Proteome of the cell-body compartment of cultured mouse cortical neurons (1 to 289 of 5795)

Primary cortical neurons from mouse were grown on microporous filter inserts, where neurites extend through the pores to the underside while cell bodies stay on top. The upper surface, holding cell bodies with their nuclei, was harvested separately from the neurites. Total protein from this soma fraction was digested and measured by label-free mass spectrometry, with abundance estimated by iBAQ.

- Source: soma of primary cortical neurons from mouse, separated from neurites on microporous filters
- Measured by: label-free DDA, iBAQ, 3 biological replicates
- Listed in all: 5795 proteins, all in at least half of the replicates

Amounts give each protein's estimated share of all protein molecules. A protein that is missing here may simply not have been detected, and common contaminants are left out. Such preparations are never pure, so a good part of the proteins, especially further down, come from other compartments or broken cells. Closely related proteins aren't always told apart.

- H4c1 (Histone H4) [0.94%, usual location: nucleus and chromosome]
- Ppia (Peptidyl-prolyl cis-trans isomerase A) [0.79%, usual location: cytoplasm and secreted]
- Ywhaz (14-3-3 protein zeta/delta) [0.69%, usual location: cytoplasm and melanosome]
- Basp1 (Brain acid soluble protein 1) [0.68%, usual location: cell membrane and cell projection]
- Rplp1 (Large ribosomal subunit protein P1) [0.65%]
- Cfl1 (Cofilin-1) [0.56%, usual location: nucleus and cytoplasm]
- Atp5f1b (ATP synthase F(1) complex catalytic subunit beta, mitochondrial) [0.56%, usual location: mitochondrion]
- Ldha (L-lactate dehydrogenase A chain) [0.56%, usual location: cytoplasm]
- Eno1 (Alpha-enolase) [0.54%, usual location: cytoplasm and cell membrane]
- Ywhae (14-3-3 protein epsilon) [0.53%, usual location: nucleus and cytoplasm]
- Mdh2 (Malate dehydrogenase, mitochondrial) [0.52%, usual location: mitochondrion]
- Gng2 (Guanine nucleotide-binding protein G(I)/G(S)/G(O) subunit gamma-2) [0.49%, usual location: cell membrane]
- Pgam1 (Phosphoglycerate mutase 1) [0.49%]
- Mif (Macrophage migration inhibitory factor) [0.48%, usual location: secreted and cytoplasm]
- Uchl1 (Ubiquitin carboxyl-terminal hydrolase isozyme L1) [0.48%, usual location: cytoplasm and endoplasmic reticulum]
- Atp5f1a (ATP synthase F(1) complex subunit alpha, mitochondrial) [0.47%, usual location: mitochondrion and cell membrane]
- Gapdh (Glyceraldehyde-3-phosphate dehydrogenase) [0.45%, usual location: cytoplasm and cytosol]
- Gap43 (Neuromodulin) [0.41%, usual location: cell membrane and cell projection]
- Aldoa (Fructose-bisphosphate aldolase A) [0.38%, usual location: cytoplasm and myofibril]
- Pebp1 (Phosphatidylethanolamine-binding protein 1) [0.38%, usual location: cytoplasm]
- Marcks (Myristoylated alanine-rich C-kinase substrate) [0.37%, usual location: cell membrane and cytoplasm]
- Dpysl3 (Dihydropyrimidinase-related protein 3) [0.36%, usual location: cytoplasm and cell projection]
- Ckb (Creatine kinase B-type) [0.35%, usual location: cytoplasm and cytosol]
- Dpysl2 (Dihydropyrimidinase-related protein 2) [0.35%, usual location: cytoplasm and cytosol]
- Gdi1 (Rab GDP dissociation inhibitor alpha) [0.34%, usual location: cytoplasm and Golgi]
- Cycs (Cytochrome c, somatic) [0.34%, usual location: mitochondrion]
- Cs (Citrate synthase, mitochondrial) [0.33%, usual location: mitochondrion]
- Ywhag (14-3-3 protein gamma) [0.33%, usual location: cytoplasm and cytosol]
- Atp1b1 (Sodium/potassium-transporting ATPase subunit beta-1) [0.32%, usual location: cell membrane and apical cell membrane]
- Gnao1 (Guanine nucleotide-binding protein G(o) subunit alpha) [0.32%, usual location: cell membrane and membrane]
- Ywhab (14-3-3 protein beta/alpha) [0.31%, usual location: cytoplasm and melanosome]
- Dpysl5 (Dihydropyrimidinase-related protein 5) [0.3%, usual location: cytoplasm]
- Rplp2 (Large ribosomal subunit protein P2) [0.3%]
- Eef1a1 (Elongation factor 1-alpha 1) [0.3%, usual location: cytoplasm and nucleus]
- Tpi1 (Triosephosphate isomerase) [0.3%, usual location: cytoplasm]
- Stmn1 (Stathmin) [0.3%, usual location: cytoplasm and cytoskeleton]
- Hspd1 (60 kDa heat shock protein, mitochondrial) [0.29%, usual location: mitochondrion]
- Oxct1 (Succinyl-CoA:3-ketoacid coenzyme A transferase 1, mitochondrial) [0.29%, usual location: mitochondrion]
- Mdh1 (Malate dehydrogenase, cytoplasmic) [0.28%, usual location: cytoplasm and cytosol]
- Hspa8 (Heat shock cognate 71 kDa protein) [0.28%, usual location: cytoplasm and melanosome]
- Atp5f1d (ATP synthase F(1) complex subunit delta, mitochondrial) [0.27%, usual location: mitochondrion]
- Gpm6a (Neuronal membrane glycoprotein M6-a) [0.27%, usual location: cell membrane and cell projection]
- Stxbp1 (Syntaxin-binding protein 1) [0.26%, usual location: cytoplasm and cytosol]
- Vsnl1 (Visinin-like protein 1) [0.26%]
- Ptms (Parathymosin) [0.26%]
- Cltc (Clathrin heavy chain 1) [0.26%, usual location: cytoplasmic vesicle membrane and membrane]
- Thy1 (Thy-1 membrane glycoprotein) [0.25%, usual location: cell membrane]
- Gpi (Glucose-6-phosphate isomerase) [0.25%, usual location: cytoplasm and secreted]
- Hnrnpa2b1 (Heterogeneous nuclear ribonucleoproteins A2/B1) [0.25%, usual location: nucleus and nucleoplasm]
- Fabp5 (Fatty acid-binding protein 5) [0.25%, usual location: cytoplasm and nucleus]
- Atp6v1a (V-type proton ATPase catalytic subunit A) [0.25%, usual location: cytoplasm and cytosol]
- Ywhaq (14-3-3 protein theta) [0.24%, usual location: cytoplasm]
- Arhgdia (Rho GDP-dissociation inhibitor 1) [0.24%, usual location: cytoplasm]
- Hsp90ab1 (Heat shock protein HSP 90-beta) [0.24%, usual location: cytoplasm and melanosome]
- Rps8 (Small ribosomal subunit protein eS8) [0.24%, usual location: cytoplasm and membrane]
- Pkm (Pyruvate kinase PKM) [0.24%, usual location: cytoplasm and nucleus]
- Pgk1 (Phosphoglycerate kinase 1) [0.23%, usual location: cytoplasm and cytosol]
- Camk2a (Calcium/calmodulin-dependent protein kinase type II subunit alpha) [0.23%, usual location: cytoplasm and synapse]
- Atp5mf (ATP synthase F(0) complex subunit f, mitochondrial) [0.23%, usual location: mitochondrion]
- Rps14 (Small ribosomal subunit protein uS11) [0.23%, usual location: cytoplasm and nucleus]
- Ywhah (14-3-3 protein eta) [0.22%, usual location: cytoplasm]
- Idh3a (Isocitrate dehydrogenase [NAD] subunit alpha, mitochondrial) [0.22%, usual location: mitochondrion]
- Atp1a3 (Sodium/potassium-transporting ATPase subunit alpha-3) [0.22%, usual location: cell membrane]
- Got2 (Aspartate aminotransferase, mitochondrial) [0.22%, usual location: mitochondrion and cell membrane]
- Fscn1 (Fascin) [0.21%, usual location: cytoplasm and cytosol]
- Atp5if1 (ATPase inhibitor, mitochondrial) [0.21%, usual location: mitochondrion]
- Atp5f1c (ATP synthase F(1) complex subunit gamma, mitochondrial) [0.21%, usual location: mitochondrion]
- Mtco2 (Cytochrome c oxidase subunit 2) [0.21%, usual location: mitochondrion]
- Rps25 (Small ribosomal subunit protein eS25) [0.21%, usual location: cytoplasm]
- Rpl37a (Large ribosomal subunit protein eL43) [0.2%, usual location: cytoplasm]
- Rpl7a (Large ribosomal subunit protein eL8) [0.2%, usual location: cytoplasm]
- Dstn (Destrin) [0.2%]
- Acat1 (Acetyl-CoA acetyltransferase, mitochondrial) [0.2%, usual location: mitochondrion]
- Atp5pd (ATP synthase peripheral stalk subunit d, mitochondrial) [0.2%, usual location: mitochondrion]
- Uqcrb (Cytochrome b-c1 complex subunit 7) [0.2%, usual location: mitochondrion]
- Rps12 (Small ribosomal subunit protein eS12) [0.2%, usual location: nucleus and nucleolus]
- Slc25a3 (Solute carrier family 25 member 3) [0.2%, usual location: mitochondrion]
- Rpl35 (Large ribosomal subunit protein uL29) [0.2%, usual location: cytoplasm]
- Atp6v1e1 (V-type proton ATPase subunit E 1) [0.19%, usual location: apical cell membrane and cytoplasmic vesicle]
- Aco2 (Aconitate hydratase, mitochondrial) [0.19%, usual location: mitochondrion]
- Atp5pf (ATP synthase peripheral stalk subunit F6, mitochondrial) [0.19%, usual location: mitochondrion]
- Vcp (Transitional endoplasmic reticulum ATPase) [0.19%, usual location: cytoplasm and cytosol]
- Marcksl1 (MARCKS-related protein) [0.19%, usual location: cytoplasm and cytoskeleton]
- Eef2 (Elongation factor 2) [0.19%, usual location: cytoplasm and nucleus]
- Hsp90aa1 (Heat shock protein HSP 90-alpha) [0.18%, usual location: nucleus and cytoplasm]
- Fkbp1a (Peptidyl-prolyl cis-trans isomerase FKBP1A) [0.18%, usual location: cytoplasm and cytosol]
- Pfn1 (Profilin-1) [0.18%, usual location: cytoplasm and cytoskeleton]
- Hspe1 (10 kDa heat shock protein, mitochondrial) [0.18%, usual location: mitochondrion]
- Got1 (Aspartate aminotransferase, cytoplasmic) [0.17%, usual location: cytoplasm]
- Tkt (Transketolase) [0.17%]
- Rps5 (Small ribosomal subunit protein uS7) [0.17%, usual location: cytoplasm and nucleus]
- Atp6v1b2 (V-type proton ATPase subunit B, brain isoform) [0.17%, usual location: apical cell membrane and melanosome]
- Rpl23a (Large ribosomal subunit protein uL23) [0.17%, usual location: cytoplasm and nucleus]
- Arpc4 (Actin-related protein 2/3 complex subunit 4) [0.17%, usual location: cytoplasm and cytoskeleton]
- Rpsa (Small ribosomal subunit protein uS2) [0.17%, usual location: cell membrane and cytoplasm]
- Rpl4 (Large ribosomal subunit protein uL4) [0.17%, usual location: cytoplasm]
- Prdx5 (Peroxiredoxin-5, mitochondrial) [0.17%, usual location: mitochondrion and cytoplasm]
- Rpl18 (Large ribosomal subunit protein eL18) [0.17%, usual location: cytoplasm and cytosol]
- Clta (Clathrin light chain A) [0.16%, usual location: cytoplasmic vesicle membrane and membrane]
- Cnrip1 (CB1 cannabinoid receptor-interacting protein 1) [0.16%]
- Uba1 (Ubiquitin-like modifier-activating enzyme 1) [0.16%, usual location: cytoplasm and mitochondrion]
- Hmgb1 (High mobility group protein B1) [0.16%, usual location: nucleus and cytoplasm]
- Slc25a4 (ADP/ATP translocase 1) [0.16%, usual location: mitochondrion and membrane]
- Rpl36 (Large ribosomal subunit protein eL36) [0.16%, usual location: cytoplasm and cytosol]
- C1qbp (Complement component 1 Q subcomponent-binding protein, mitochondrial) [0.16%, usual location: mitochondrion and nucleus]
- Rpl5 (Large ribosomal subunit protein uL18) [0.16%, usual location: cytoplasm and nucleus]
- Rpl10/Rpl10l (Large ribosomal subunit protein uL16) [0.16%, usual location: cytoplasm]
- Cox6c (Cytochrome c oxidase subunit 6C) [0.16%, usual location: mitochondrion]
- Rpl14 (Large ribosomal subunit protein eL14) [0.16%, usual location: cytoplasm]
- Uqcrc2 (Cytochrome b-c1 complex subunit 2, mitochondrial) [0.16%, usual location: mitochondrion]
- Rpl27 (Large ribosomal subunit protein eL27) [0.16%, usual location: cytoplasm and cytosol]
- Rps20 (Small ribosomal subunit protein uS10) [0.16%, usual location: cytoplasm]
- Map1lc3a (Microtubule-associated protein 1 light chain 3 alpha) [0.16%, usual location: endomembrane system and cytoplasmic vesicle]
- Rps11 (Small ribosomal subunit protein uS17) [0.15%, usual location: cytoplasm and nucleus]
- Hsbp1 (Heat shock factor-binding protein 1) [0.15%, usual location: nucleus]
- Cox5a (Cytochrome c oxidase subunit 5A, mitochondrial) [0.15%, usual location: mitochondrion]
- Npm1 (Nucleophosmin) [0.15%, usual location: nucleus and nucleolus]
- Ppp2r1a (Serine/threonine-protein phosphatase 2A 65 kDa regulatory subunit A alpha isoform) [0.15%, usual location: cytoplasm and nucleus]
- Tubb3 (Tubulin beta-3 chain) [0.15%, usual location: cytoplasm and cytoskeleton]
- Ptma (Prothymosin alpha) [0.14%, usual location: nucleus]
- Rpl19 (Large ribosomal subunit protein eL19) [0.14%, usual location: cytoplasm]
- Syp (Synaptophysin) [0.14%, usual location: cytoplasmic vesicle and secretory vesicle]
- Pdhb (Pyruvate dehydrogenase E1 component subunit beta, mitochondrial) [0.14%, usual location: mitochondrion]
- Ldhb (L-lactate dehydrogenase B chain) [0.14%, usual location: cytoplasm and mitochondrion]
- Rpl23 (Large ribosomal subunit protein uL14) [0.14%, usual location: cytoplasm]
- Rpl31 (Large ribosomal subunit protein eL31) [0.14%, usual location: cytoplasm]
- Rps18 (Small ribosomal subunit protein uS13) [0.14%, usual location: cytoplasm]
- Atp5f1e (ATP synthase F(1) complex subunit epsilon, mitochondrial) [0.14%, usual location: mitochondrion]
- Crip2 (Cysteine-rich protein 2) [0.14%]
- Hnrnpa1 (Heterogeneous nuclear ribonucleoprotein A1) [0.14%, usual location: nucleus and cytoplasm]
- Camk2b (Calcium/calmodulin-dependent protein kinase type II subunit beta) [0.14%, usual location: cytoplasm and cytoskeleton]
- Tpt1 (Translationally-controlled tumor protein) [0.14%, usual location: cytoplasm]
- Ckmt1 (Creatine kinase U-type, mitochondrial) [0.14%, usual location: mitochondrion]
- Rpl7 (Large ribosomal subunit protein uL30) [0.14%, usual location: cytoplasm]
- Txn (Thioredoxin) [0.14%, usual location: nucleus and cytoplasm]
- Eef1g (Elongation factor 1-gamma) [0.14%]
- Ak1 (Adenylate kinase isoenzyme 1) [0.14%, usual location: cytoplasm]
- Dbi (Acyl-CoA-binding protein) [0.14%, usual location: endoplasmic reticulum and Golgi]
- Rhoa/Rhoc (Transforming protein RhoA) [0.14%, usual location: cell membrane and cytoplasm]
- Rps15 (Small ribosomal subunit protein uS19) [0.14%, usual location: cytoplasm]
- Nono (Non-POU domain-containing octamer-binding protein) [0.14%, usual location: nucleus and nucleolus]
- Mtatp8 (ATP synthase F(0) complex subunit 8) [0.14%, usual location: mitochondrion]
- Hnrnpd (Heterogeneous nuclear ribonucleoprotein D0) [0.14%, usual location: nucleus and cytoplasm]
- Rps19 (Small ribosomal subunit protein eS19) [0.14%, usual location: cytoplasm and nucleus]
- Sod2 (Superoxide dismutase [Mn], mitochondrial) [0.14%, usual location: mitochondrion]
- Rpl13 (Large ribosomal subunit protein eL13) [0.14%, usual location: cytoplasm]
- Bdh1 (D-beta-hydroxybutyrate dehydrogenase, mitochondrial) [0.14%, usual location: mitochondrion]
- Dynlrb1 (Dynein light chain roadblock-type 1) [0.14%, usual location: cytoplasm and cytoskeleton]
- Atp6v1g2 (V-type proton ATPase subunit G 2) [0.14%, usual location: melanosome and cytoplasmic vesicle]
- Uqcrq (Cytochrome b-c1 complex subunit 8) [0.14%, usual location: mitochondrion]
- Cct5 (T-complex protein 1 subunit epsilon) [0.13%, usual location: cytoplasm and cytoskeleton]
- Rack1 (Small ribosomal subunit protein RACK1) [0.13%, usual location: cell membrane and cytoplasm]
- Hspa5 (Endoplasmic reticulum chaperone BiP) [0.13%, usual location: endoplasmic reticulum and melanosome]
- Rps3a (Small ribosomal subunit protein eS1) [0.13%, usual location: cytoplasm and nucleus]
- Ly6h (Lymphocyte antigen 6H) [0.13%, usual location: cell membrane]
- Idh1 (Isocitrate dehydrogenase [NADP] cytoplasmic) [0.13%, usual location: cytoplasm and cytosol]
- Idh3b (Isocitrate dehydrogenase) [0.13%]
- Slc25a22 (Mitochondrial glutamate carrier 1) [0.13%, usual location: mitochondrion]
- Calr (Calreticulin) [0.13%, usual location: endoplasmic reticulum and cytoplasm]
- Snap25 (Synaptosomal-associated protein 25) [0.13%, usual location: cytoplasm and perinuclear region]
- Pgrmc1 (Membrane-associated progesterone receptor component 1) [0.13%, usual location: microsome membrane and endoplasmic reticulum]
- Mtpn (Myotrophin) [0.13%, usual location: cytoplasm and nucleus]
- Rps9 (Small ribosomal subunit protein uS4) [0.13%, usual location: cytoplasm and nucleus]
- Srsf3 (Serine/arginine-rich splicing factor 3) [0.13%, usual location: nucleus and cytoplasm]
- Pdia3 (Protein disulfide-isomerase A3) [0.13%, usual location: endoplasmic reticulum and melanosome]
- Rps29 (Small ribosomal subunit protein uS14) [0.13%, usual location: cytoplasm and cytosol]
- Rps7 (Small ribosomal subunit protein eS7) [0.13%, usual location: cytoplasm and cytoskeleton]
- Slc25a12 (Electrogenic aspartate/glutamate antiporter SLC25A12, mitochondrial) [0.13%, usual location: mitochondrion]
- Atp5pb (ATP synthase peripheral stalk subunit b, mitochondrial) [0.13%, usual location: mitochondrion]
- Cct3 (T-complex protein 1 subunit gamma) [0.12%, usual location: cytoplasm]
- Rpl28 (Large ribosomal subunit protein eL28) [0.12%, usual location: cytoplasm]
- Rpl24 (Large ribosomal subunit protein eL24) [0.12%, usual location: cytoplasm]
- Atp6v1g1 (V-type proton ATPase subunit G 1) [0.12%, usual location: apical cell membrane]
- Rpl22 (Large ribosomal subunit protein eL22) [0.12%, usual location: cytoplasm]
- Cd200 (OX-2 membrane glycoprotein) [0.12%, usual location: cell membrane]
- Set (Protein SET) [0.12%, usual location: cytoplasm and cytosol]
- Park7 (Parkinson disease protein 7 homolog) [0.12%, usual location: cell membrane and cytoplasm]
- Rpl30 (Large ribosomal subunit protein eL30) [0.12%, usual location: cytoplasm]
- Snca (Alpha-synuclein) [0.12%, usual location: cytoplasm and membrane]
- Rps23 (Small ribosomal subunit protein uS12) [0.12%, usual location: cytoplasm and cytosol]
- Gdi2 (Rab GDP dissociation inhibitor beta) [0.12%, usual location: cytoplasm and membrane]
- Rpl6 (Large ribosomal subunit protein eL6) [0.12%, usual location: cytoplasm and cytosol]
- Hint1 (Adenosine 5'-monophosphoramidase HINT1) [0.12%, usual location: cytoplasm and nucleus]
- Eef1a2 (Elongation factor 1-alpha 2) [0.12%, usual location: endoplasmic reticulum]
- Sfxn3 (Sideroflexin-3) [0.12%, usual location: mitochondrion]
- Rps6 (Small ribosomal subunit protein eS6) [0.12%, usual location: cytoplasm and nucleus]
- Rpl15 (Large ribosomal subunit protein eL15) [0.12%, usual location: cytoplasm]
- Rps4x (Small ribosomal subunit protein eS4) [0.12%, usual location: cytoplasm and nucleus]
- Cend1 (Cell cycle exit and neuronal differentiation protein 1) [0.12%, usual location: membrane]
- Rpl21 (Large ribosomal subunit protein eL21) [0.12%, usual location: cytoplasm and cytosol]
- Rps17 (Small ribosomal subunit protein eS17) [0.12%, usual location: cytoplasm and nucleus]
- Hist1h2bp/H2bc12/H2bc4/… (Histone H2B type 1-P) [0.12%, usual location: nucleus and chromosome]
- Camkv (CaM kinase-like vesicle-associated protein) [0.12%, usual location: cell membrane and cytoplasmic vesicle membrane]
- Banf1 (Barrier-to-autointegration factor) [0.12%, usual location: nucleus and chromosome]
- Eno2 (Gamma-enolase) [0.12%, usual location: cytoplasm and cell membrane]
- Nsf (Vesicle-fusing ATPase) [0.11%, usual location: cytoplasm]
- Ptges3 (Prostaglandin E synthase 3) [0.11%, usual location: cytoplasm]
- Ap2s1 (AP-2 complex subunit sigma) [0.11%, usual location: cell membrane and membrane]
- Prkar2b (cAMP-dependent protein kinase type II-beta regulatory subunit) [0.11%, usual location: cytoplasm and cell membrane]
- Tcp1 (T-complex protein 1 subunit alpha) [0.11%, usual location: cytoplasm and cytosol]
- Stx1b (Syntaxin-1B) [0.11%, usual location: membrane]
- Cox6a1 (Cytochrome c oxidase subunit 6A1, mitochondrial) [0.11%, usual location: mitochondrion]
- Canx (Calnexin) [0.11%, usual location: endoplasmic reticulum and mitochondrion]
- Ap2m1 (AP-2 complex subunit mu) [0.11%, usual location: cell membrane and membrane]
- Cxadr (Coxsackievirus and adenovirus receptor homolog) [0.11%, usual location: cell membrane and basolateral cell membrane]
- Psap (Prosaposin) [0.11%, usual location: secreted and lysosome]
- Atp6v0d1 (V-type proton ATPase subunit d 1) [0.11%, usual location: membrane and lysosome]
- Hnrnpl (Heterogeneous nuclear ribonucleoprotein L) [0.11%, usual location: nucleus and nucleoplasm]
- Cct8 (T-complex protein 1 subunit theta) [0.11%, usual location: cytoplasm and cytoskeleton]
- Ndufs6 (NADH dehydrogenase [ubiquinone] iron-sulfur protein 6, mitochondrial) [0.11%, usual location: mitochondrion]
- Psmb1 (Proteasome subunit beta type-1) [0.11%, usual location: cytoplasm and nucleus]
- Cyb5r3 (NADH-cytochrome b5 reductase 3) [0.11%, usual location: endoplasmic reticulum and mitochondrion]
- Ube2n (Ubiquitin-conjugating enzyme E2 N) [0.11%, usual location: nucleus and cytoplasm]
- Eef1b (Elongation factor 1-beta) [0.11%]
- Rps28 (Small ribosomal subunit protein eS28) [0.11%, usual location: cytoplasm and cytosol]
- Snap91 (Clathrin coat assembly protein AP180) [0.11%, usual location: cell membrane and membrane]
- Gnb1 (Guanine nucleotide-binding protein G(I)/G(S)/G(T) subunit beta-1) [0.1%]
- Hsp90b1 (Endoplasmin) [0.1%, usual location: endoplasmic reticulum and sarcoplasmic reticulum lumen]
- Arpc2 (Actin-related protein 2/3 complex subunit 2) [0.1%, usual location: cytoplasm and cytoskeleton]
- Hk1 (Hexokinase-1) [0.1%, usual location: mitochondrion and cytoplasm]
- Uqcrc1 (Cytochrome b-c1 complex subunit 1, mitochondrial) [0.1%, usual location: mitochondrion]
- Vdac2 (Non-selective voltage-gated ion channel VDAC2) [0.1%, usual location: mitochondrion and membrane]
- Nrgn (Neurogranin) [0.1%, usual location: cytoplasm and synapse]
- Slc25a11 (Mitochondrial 2-oxoglutarate/malate carrier protein) [0.1%, usual location: mitochondrion]
- Rpl32 (Large ribosomal subunit protein eL32) [0.1%, usual location: cytoplasm]
- Arpc3 (Actin-related protein 2/3 complex subunit 3) [0.1%, usual location: cytoplasm and cytoskeleton]
- Psmb3 (Proteasome subunit beta type-3) [0.1%, usual location: cytoplasm and nucleus]
- Sh3bgrl3 (SH3 domain-binding glutamic acid-rich-like protein 3) [0.1%, usual location: cytoplasm and cytosol]
- Coro1a (Coronin-1A) [0.1%, usual location: cytoplasm and cytoskeleton]
- Actr3 (Actin-related protein 3) [0.1%, usual location: cytoplasm and cytoskeleton]
- Actr2 (Actin-related protein 2) [0.1%, usual location: cytoplasm and cytoskeleton]
- Rab7a (Ras-related protein Rab-7a) [0.1%, usual location: cytoplasmic vesicle and phagosome membrane]
- Sncb (Beta-synuclein) [0.1%, usual location: cytoplasm]
- Cotl1 (Coactosin-like protein) [0.1%, usual location: cytoplasm and cytoskeleton]
- Ppib (Peptidyl-prolyl cis-trans isomerase B) [0.1%, usual location: endoplasmic reticulum and melanosome]
- Rpl17 (Large ribosomal subunit protein uL22) [0.1%, usual location: cytoplasm]
- Erh (Enhancer of rudimentary homolog) [0.099%, usual location: nucleus]
- Syt1 (Synaptotagmin-1) [0.099%, usual location: cytoplasmic vesicle and secretory vesicle membrane]
- Hmgcs1 (Hydroxymethylglutaryl-CoA synthase, cytoplasmic) [0.099%, usual location: cytoplasm]
- Sod1 (Superoxide dismutase [Cu-Zn]) [0.098%, usual location: cytoplasm and nucleus]
- Vdac3 (Non-selective voltage-gated ion channel VDAC3) [0.098%, usual location: mitochondrion and membrane]
- Cdc42 (Cell division control protein 42 homolog) [0.098%, usual location: cell membrane and midbody]
- Acot7 (Cytosolic acyl coenzyme A thioester hydrolase) [0.098%, usual location: cytoplasm and cytosol]
- Cct2 (T-complex protein 1 subunit beta) [0.098%, usual location: cytoplasm]
- Cct6a (T-complex protein 1 subunit zeta) [0.097%, usual location: cytoplasm]
- Sdha (Succinate dehydrogenase [ubiquinone] flavoprotein subunit, mitochondrial) [0.096%, usual location: mitochondrion]
- Psma4 (Proteasome subunit alpha type-4) [0.095%, usual location: cytoplasm and nucleus]
- Ctsd (Cathepsin D) [0.095%, usual location: lysosome and melanosome]
- Pafah1b2 (Platelet-activating factor acetylhydrolase IB subunit alpha2) [0.095%, usual location: cytoplasm]
- Ppp3ca (Protein phosphatase 3 catalytic subunit alpha) [0.095%, usual location: cytoplasm and cell membrane]
- Dbn1 (Drebrin) [0.095%, usual location: cytoplasm and cell projection]
- Gda (Guanine deaminase) [0.095%]
- Hnrnpu (Heterogeneous nuclear ribonucleoprotein U) [0.095%, usual location: nucleus and chromosome]
- Pdia6 (Protein disulfide-isomerase A6) [0.095%, usual location: endoplasmic reticulum and cell membrane]
- Cisd1 (CDGSH iron-sulfur domain-containing protein 1) [0.095%, usual location: mitochondrion]
- Phb1 (Prohibitin 1) [0.094%, usual location: mitochondrion and nucleus]
- Map2 (Microtubule-associated protein 2) [0.094%, usual location: cytoplasm and cytoskeleton]
- Syn1 (Synapsin-1) [0.094%, usual location: synapse and Golgi]
- Arf4 (ADP-ribosylation factor 4) [0.094%, usual location: Golgi and membrane]
- Atp5me (ATP synthase F(0) complex subunit e, mitochondrial) [0.094%, usual location: mitochondrion]
- Dync1h1 (Cytoplasmic dynein 1 heavy chain 1) [0.094%, usual location: cytoplasm and cytoskeleton]
- Matr3 (Matrin-3) [0.093%, usual location: nucleus]
- Rpl26 (Large ribosomal subunit protein uL24) [0.093%, usual location: cytoplasm]
- Rps3 (Small ribosomal subunit protein uS3) [0.093%, usual location: cytoplasm and nucleus]
- Prdx1 (Peroxiredoxin-1) [0.092%, usual location: cytoplasm]
- Srsf7 (Serine/arginine-rich splicing factor 7) [0.092%, usual location: nucleus and cytoplasm]
- Cox4i1 (Cytochrome c oxidase subunit 4 isoform 1, mitochondrial) [0.092%, usual location: mitochondrion]
- Rab3a (Ras-related protein Rab-3A) [0.092%, usual location: cytoplasm and cytosol]
- Eif5a (Eukaryotic translation initiation factor 5A-1) [0.092%, usual location: cytoplasm and nucleus]
- Dld (Dihydrolipoyl dehydrogenase, mitochondrial) [0.091%, usual location: mitochondrion and nucleus]
- Scrn1 (Secernin-1) [0.091%, usual location: cytoplasm]
- Rpl36a (Large ribosomal subunit protein eL42) [0.091%, usual location: cytoplasm]
- Hnrnpa0 (Heterogeneous nuclear ribonucleoprotein A0) [0.091%, usual location: nucleus]
- Atp5mg (ATP synthase F(0) complex subunit g, mitochondrial) [0.09%, usual location: mitochondrion]
- Rps2 (Small ribosomal subunit protein uS5) [0.09%, usual location: cytoplasm and nucleus]
- Atp5mk (ATP synthase F(0) complex subunit k, mitochondrial) [0.09%, usual location: mitochondrion]
- Mgst3 (Glutathione S-transferase 3, mitochondrial) [0.09%, usual location: mitochondrion]
- Vdac1 (Non-selective voltage-gated ion channel VDAC1) [0.089%, usual location: mitochondrion and cell membrane]
- Rps24 (Small ribosomal subunit protein eS24) [0.089%, usual location: cytoplasm and nucleus]
- Skp1 (S-phase kinase-associated protein 1) [0.089%]
- Phb2 (Prohibitin-2) [0.089%, usual location: mitochondrion and cytoplasm]
- Rpl12 (Large ribosomal subunit protein uL11) [0.089%, usual location: cytoplasm]
- Stmn2 (Stathmin-2) [0.089%, usual location: cytoplasm and perinuclear region]
- Mtch2 (Mitochondrial carrier homolog 2) [0.088%, usual location: mitochondrion]
- Tmod2 (Tropomodulin-2) [0.088%, usual location: cytoplasm and cytoskeleton]
- Rpl3 (Large ribosomal subunit protein uL3) [0.088%, usual location: nucleus and nucleolus]
- Atp6v1h (V-type proton ATPase subunit H) [0.088%, usual location: cytoplasmic vesicle and clathrin-coated vesicle membrane]
- Sptbn1 (Spectrin beta chain, non-erythrocytic 1) [0.087%, usual location: cytoplasm and cytoskeleton]
- Dynll1 (Dynein light chain 1, cytoplasmic) [0.087%, usual location: cytoplasm and cytoskeleton]

Histone H4 ranks first, as expected for a fraction that holds the nuclei, and the ribosomal stalk proteins RPLP1 and RPLP2 and mitochondrial ATP synthase subunits rank high. Growth-associated proteins such as BASP1, GAP43 and MARCKS are also abundant, which may partly reflect neurite segments that stay on the top side of the filter along with the cell bodies.